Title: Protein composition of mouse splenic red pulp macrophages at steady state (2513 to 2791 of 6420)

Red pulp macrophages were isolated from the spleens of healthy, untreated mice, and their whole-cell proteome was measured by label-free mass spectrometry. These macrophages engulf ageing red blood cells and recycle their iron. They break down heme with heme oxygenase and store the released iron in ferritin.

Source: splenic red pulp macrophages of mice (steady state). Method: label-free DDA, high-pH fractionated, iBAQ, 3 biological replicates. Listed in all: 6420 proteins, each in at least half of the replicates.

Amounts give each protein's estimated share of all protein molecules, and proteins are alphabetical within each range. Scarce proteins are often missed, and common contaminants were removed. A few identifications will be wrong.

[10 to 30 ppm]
Aaas (Aladin); Aamp (Angio-associated migratory cell protein); Abcf1 (ATP-binding cassette sub-family F member 1); Acbd5 (Acyl-CoA-binding domain-containing protein 5); Acox3 (Peroxisomal acyl-coenzyme A oxidase 3); Akap8 (A-kinase anchor protein 8); Alox12 (Polyunsaturated fatty acid lipoxygenase ALOX12); Ampd3 (AMP deaminase 3); Ano6 (Anoctamin-6); Arap1 (Arf-GAP with Rho-GAP domain, ANK repeat and PH domain-containing protein 1); Arfip1 (Arfaptin-1); Arhgap45 (Rho GTPase-activating protein 45).
Arsg (Arylsulfatase G); Atp13a2 (Polyamine-transporting ATPase 13A2); Atp6ap2 (Renin receptor); B3glct (Beta-1,3-glucosyltransferase); Bcl7c (B-cell CLL/lymphoma 7 protein family member C); Becn1 (Beclin-1); Borcs5 (BLOC-1-related complex subunit 5); Bri3bp (BRI3-binding protein); Ccdc127 (Coiled-coil domain-containing protein 127); Ccdc137 (Coiled-coil domain-containing protein 137); Ccdc50 (Coiled-coil domain-containing protein 50); Cdc5l (Cell division cycle 5-like protein).
Cdc73 (Parafibromin); Cdk9 (Cyclin-dependent kinase 9); Cert1 (Ceramide transfer protein); Ciao2b (Cytosolic iron-sulfur assembly component 2B); Ckap4 (Cytoskeleton-associated protein 4); Clca3a1 (Calcium-activated chloride channel regulator 3A-1); Clns1a (Methylosome subunit pICln); Clptm1 (Putative lipid scramblase CLPTM1); Clptm1l (Lipid scramblase CLPTM1L); Clpx (ATP-dependent clpX-like chaperone, mitochondrial); Clu (Clusterin); Cmtm3 (CKLF-like MARVEL transmembrane domain-containing protein 3).
Cnot9 (CCR4-NOT transcription complex subunit 9); COA4 (Cytochrome c oxidase assembly factor 4 homolog, mitochondrial); Col14a1 (Collagen alpha-1(XIV) chain); Cox20 (Cytochrome c oxidase assembly protein COX20, mitochondrial); Cox4i2 (Cytochrome c oxidase subunit 4 isoform 2, mitochondrial); Cpped1 (Serine/threonine-protein phosphatase CPPED1); Cryzl1 (Quinone oxidoreductase-like protein 1); Cstf1 (Cleavage stimulation factor subunit 1); Ctbp2 (C-terminal-binding protein 2); Cul3 (Cullin-3); Cyp27a1 (Sterol 26-hydroxylase, mitochondrial); Dcaf7 (DDB1- and CUL4-associated factor 7).
Dcun1d1 (DCN1-like protein 1); Ddx18 (ATP-dependent RNA helicase DDX18); Ddx39a (ATP-dependent RNA helicase DDX39A); Ddx3x/D1Pas1 (ATP-dependent RNA helicase DDX3X); Ddx42 (ATP-dependent RNA helicase DDX42); Dhdh (Trans-1,2-dihydrobenzene-1,2-diol dehydrogenase); Dhx58 (ATP-dependent RNA helicase DHX58); Dnajc11 (DnaJ homolog subfamily C member 11); Dok1 (Docking protein 1); Dpp4 (Dipeptidyl peptidase 4); Drg1 (Developmentally-regulated GTP-binding protein 1); Dtx3l (E3 ubiquitin-protein ligase DTX3L).
Eefsec (Selenocysteine-specific elongation factor); Eif2a (Eukaryotic translation initiation factor 2A); Eif4ebp2 (Eukaryotic translation initiation factor 4E-binding protein 2); Eif4g2 (Eukaryotic translation initiation factor 4 gamma 2); Eml4 (Echinoderm microtubule-associated protein-like 4); Endog (Endonuclease G, mitochondrial); Eno3 (Beta-enolase); Epb41 (Protein 4.1); Exoc3 (Exocyst complex component 3); Exosc2 (Exosome complex component RRP4); Exosc5 (Exosome complex component RRP46); Fadd (FAS-associated death domain protein).
Fam114a2 (Protein FAM114A2); Fdx2 (Ferredoxin-2, mitochondrial); Fgfr1op2 (FGFR1 oncogene partner 2 homolog); Fkbp15 (FK506-binding protein 15); Fkbp5 (Peptidyl-prolyl cis-trans isomerase FKBP5); Fpr1 (fMet-Leu-Phe receptor); Gabarapl2 (Gamma-aminobutyric acid receptor-associated protein-like 2); Gabpa (GA-binding protein alpha chain); Ganc (Neutral alpha-glucosidase C); Gapvd1 (GTPase-activating protein and VPS9 domain-containing protein 1); Gas6 (Growth arrest-specific protein 6); Gbgt1 (Globoside alpha-1,3-N-acetylgalactosaminyltransferase 1).
Gbp5 (Guanylate-binding protein 5); Gbp7 (Guanylate-binding protein 7); Gfm1 (Elongation factor G, mitochondrial); Gfpt1 (Glutamine--fructose-6-phosphate aminotransferase [isomerizing] 1); Ggt5 (Glutathione hydrolase 5 proenzyme); Gimap7 (GTPase, IMAP family member 7); Gmip (GEM-interacting protein); Gon7 (EKC/KEOPS complex subunit GON7); Gp1ba (Platelet glycoprotein Ib alpha chain); Gstz1 (Maleylacetoacetate isomerase); Gzma (Granzyme A); H2-Ob (Beta-2-microglobulin).
Hccs (Holocytochrome c-type synthase); Hk1 (Hexokinase-1); Hnrnph3 (Heterogeneous nuclear ribonucleoprotein H3); Hsd11b1 (11-beta-hydroxysteroid dehydrogenase 1); Hspa13 (Heat shock 70 kDa protein 13); Hspa14 (Heat shock 70 kDa protein 14); Hspa4l (Heat shock 70 kDa protein 4L); Hycc1 (Hyccin); Iah1 (Isoamyl acetate-hydrolyzing esterase 1 homolog); Iars1 (Isoleucine--tRNA ligase, cytoplasmic); Idi1 (Isopentenyl-diphosphate Delta-isomerase 1); Ifih1 (Interferon-induced helicase C domain-containing protein 1).
Igbp1 (Immunoglobulin-binding protein 1); Igfbp7 (Insulin-like growth factor-binding protein 7); Ighg1 (Ig gamma-1 chain C region secreted form); Ighg3 (Ig gamma-3 chain C region); Igkv9-124 (Immunoglobulin kappa chain variable 9-124); Ikbkg (NF-kappa-B essential modulator); Imp4 (U3 small nucleolar ribonucleoprotein protein IMP4); Inpp1 (Inositol polyphosphate 1-phosphatase); Ipo7 (Importin-7); Irak1 (Interleukin-1 receptor-associated kinase 1); Irf2bp2 (Interferon regulatory factor 2-binding protein 2); Isy1 (Pre-mRNA-splicing factor ISY1 homolog).
Itm2c (Integral membrane protein 2C); Kcnk6 (Potassium channel subfamily K member 6); Kdsr (3-ketodihydrosphingosine reductase); Kiaa0513 (Uncharacterized protein KIAA0513); Kyat3 (Kynurenine--oxoglutarate transaminase 3); Lancl1 (Glutathione S-transferase LANCL1); Lars1 (Leucine--tRNA ligase, cytoplasmic); Ldhb (L-lactate dehydrogenase B chain); Lemd2 (LEM domain-containing protein 2); Lpxn (Leupaxin); Lyrm4 (LYR motif-containing protein 4); Mcm3 (DNA replication licensing factor MCM3).
Metap2 (Methionine aminopeptidase 2); Mff (Mitochondrial fission factor); Mitf (Microphthalmia-associated transcription factor); Mlkl (Mixed lineage kinase domain-like protein); Mmp9 (Matrix metalloproteinase-9); Mrpl11 (Large ribosomal subunit protein uL11m); Mrpl21 (Large ribosomal subunit protein bL21m); Mrpl22 (Large ribosomal subunit protein uL22m); Mrpl24 (Large ribosomal subunit protein uL24m); Mrpl28 (Large ribosomal subunit protein bL28m); Mrpl37 (Large ribosomal subunit protein mL37); Mrpl53 (Large ribosomal subunit protein mL53).
Mrps14 (Small ribosomal subunit protein uS14m); Mycbp (c-Myc-binding protein); Myo18a (Unconventional myosin-XVIIIa); Mzt1 (Mitotic-spindle organizing protein 1); Naa15 (N-alpha-acetyltransferase 15, NatA auxiliary subunit); Ncbp2as2 (Ncbp2 antisense 2 (head to head)); Nfkb1 (Nuclear factor NF-kappa-B p105 subunit); Nfkb2 (Nuclear factor NF-kappa-B p100 subunit); Nit1 (Deaminated glutathione amidase); Nme4 (Nucleoside diphosphate kinase, mitochondrial); Nol7 (U3 small nucleolar RNA-associated protein NOL7); Nrbp1 (Nuclear receptor-binding protein).
Nsdhl (Sterol-4-alpha-carboxylate 3-dehydrogenase, decarboxylating); Nsun2 (RNA cytosine C(5)-methyltransferase NSUN2); Nudt12 (NAD-capped RNA hydrolase NUDT12); Nudt9 (ADP-ribose pyrophosphatase, mitochondrial); Nup210 (Nuclear pore membrane glycoprotein 210); Nup35 (Nucleoporin NUP35); Os9 (Protein OS-9); Osbp (Oxysterol-binding protein 1); Osbpl8 (Oxysterol-binding protein-related protein 8); P18528 (Ig heavy chain V region 6.96); P2rx7 (P2X purinoceptor 7); Paqr9 (Membrane progesterone receptor epsilon).
Pdgfrb (Platelet-derived growth factor receptor beta); Pdlim5 (PDZ and LIM domain protein 5); Pex14 (Peroxisomal membrane protein PEX14); Pfkp (ATP-dependent 6-phosphofructokinase, platelet type); Pgm3 (Phosphoacetylglucosamine mutase); Phka2 (Phosphorylase b kinase regulatory subunit alpha, liver isoform); Phpt1 (14 kDa phosphohistidine phosphatase); Pi4ka (Phosphatidylinositol 4-kinase alpha); Pik3c3 (Phosphatidylinositol 3-kinase catalytic subunit type 3); Pik3r4 (Phosphoinositide 3-kinase regulatory subunit 4); Plekha2 (Pleckstrin homology domain-containing family A member 2); Plod1 (Procollagen-lysine,2-oxoglutarate 5-dioxygenase 1).
Plpp1 (Phospholipid phosphatase 1); Plpp3 (Phospholipid phosphatase 3); Plrg1 (Pleiotropic regulator 1); Plscr1 (Phospholipid scramblase 1); Ppif (Peptidyl-prolyl cis-trans isomerase F, mitochondrial); Ppp4c (Serine/threonine-protein phosphatase 4 catalytic subunit); Ppp6r1 (Serine/threonine-protein phosphatase 6 regulatory subunit 1); Prep (Prolyl endopeptidase); Prkar2a (cAMP-dependent protein kinase type II-alpha regulatory subunit); Prpf3 (U4/U6 small nuclear ribonucleoprotein Prp3); Prune1 (Exopolyphosphatase PRUNE1); Psmd10 (26S proteasome non-ATPase regulatory subunit 10).
Psmg4 (Proteasome assembly chaperone 4); Pstpip2 (Proline-serine-threonine phosphatase-interacting protein 2); Ptcd2 (Pentatricopeptide repeat-containing protein 2, mitochondrial); Rab22a (Ras-related protein Rab-22A); Rab27a (Ras-related protein Rab-27A); Rab27b (Ras-related protein Rab-27B); Rabggta (Geranylgeranyl transferase type-2 subunit alpha); Rasa3 (Ras GTPase-activating protein 3); Rbm22 (Pre-mRNA-splicing factor RBM22); Rel (Proto-oncogene c-Rel); Rfc4 (Replication factor C subunit 4); Rgs10 (Regulator of G-protein signaling 10).
Rhot2 (Mitochondrial Rho GTPase 2); Ring1 (E3 ubiquitin-protein ligase RING1); Rit1 (GTP-binding protein Rit1); Rnf213 (E3 ubiquitin-protein ligase RNF213); Rpa2 (Replication protein A 32 kDa subunit); Rpf2 (Ribosome production factor 2 homolog); Rps6ka3 (Ribosomal protein S6 kinase alpha-3); Rusf1 (RUS family member 1); Sar1b (Small COPII coat GTPase SAR1B); Sart1 (U4/U6.U5 tri-snRNP-associated protein 1); Sash1 (SAM and SH3 domain-containing protein 1); Seh1l (Nucleoporin SEH1).
Selenos (Selenoprotein S); Serinc3 (Serine incorporator 3); Serpina3m (Serine protease inhibitor A3M); Serpinb6b (NK13); Serpinf1 (Pigment epithelium-derived factor); Sfxn5 (Sideroflexin-5); Sh3glb2 (Endophilin-B2); Sh3kbp1 (SH3 domain-containing kinase-binding protein 1); Shtn1 (Shootin-1); Siae (Sialate O-acetylesterase); Sin3a (Paired amphipathic helix protein Sin3a); Skic2 (Superkiller complex protein 2).
Slc11a1 (Natural resistance-associated macrophage protein 1); Slc14a1 (Urea transporter 1); Slc25a13 (Electrogenic aspartate/glutamate antiporter SLC25A13, mitochondrial); Slc2a3 (Solute carrier family 2, facilitated glucose transporter member 3); Slc7a7 (Y+L amino acid transporter 1); Smndc1 (Survival of motor neuron-related-splicing factor 30); Smpd4 (Sphingomyelin phosphodiesterase 4); Snx15 (Sorting nexin-15); Snx17 (Sorting nexin-17); Spns1 (Protein spinster homolog 1); Srek1 (Splicing regulatory glutamine/lysine-rich protein 1); Ssu72 (RNA polymerase II subunit A C-terminal domain phosphatase SSU72).
Stat2 (Signal transducer and activator of transcription 2); Sting1 (Stimulator of interferon genes protein); Syf2 (Pre-mRNA-splicing factor SYF2); Taco1 (Translational activator of cytochrome c oxidase 1); Tax1bp3 (Tax1-binding protein 3); Tbc1d5 (TBC1 domain family member 5); Tcerg1 (Transcription elongation regulator 1); Tex264 (Testis-expressed protein 264 homolog); Thoc3 (THO complex subunit 3); Thoc6 (THO complex subunit 6 homolog); Thumpd3 (tRNA (guanine(6)-N(2))-methyltransferase THUMP3); Tiprl (TIP41-like protein).
Tmem165 (Putative divalent cation/proton antiporter TMEM165); Tmppe (Transmembrane protein with metallophosphoesterase domain); Tor1aip2 (Torsin-1A-interacting protein 2); Tor3a (Torsin-3A); Tpm2 (Tropomyosin beta chain); Tppp (Tubulin polymerization-promoting protein); Trafd1 (TRAF-type zinc finger domain-containing protein 1); Triap1 (TP53-regulated inhibitor of apoptosis 1); Trim47 (E3 ubiquitin-protein ligase TRIM47); Trnt1 (CCA tRNA nucleotidyltransferase 1, mitochondrial); Tspan15 (Tetraspanin-15); Tubg1/Tubg2 (Tubulin gamma-1 chain).
Ube2h (Ubiquitin-conjugating enzyme E2 H); Ubfd1 (Ubiquitin domain-containing protein UBFD1); Ublcp1 (Ubiquitin-like domain-containing CTD phosphatase 1); Ubqln4 (Ubiquilin-4); Uck1 (Uridine-cytidine kinase 1); Vav2 (Guanine nucleotide exchange factor VAV2); Vps28 (Vacuolar protein sorting-associated protein 28 homolog); Vps33b (Vacuolar protein sorting-associated protein 33B); Vps36 (Vacuolar protein-sorting-associated protein 36); Vps4a (Vacuolar protein sorting-associated protein 4A); Vwa8 (von Willebrand factor A domain-containing protein 8); Washc1 (WASH complex subunit 1).
Washc5 (WASH complex subunit 5); Wtap (Pre-mRNA-splicing regulator WTAP); Xbp1 (X-box-binding protein 1).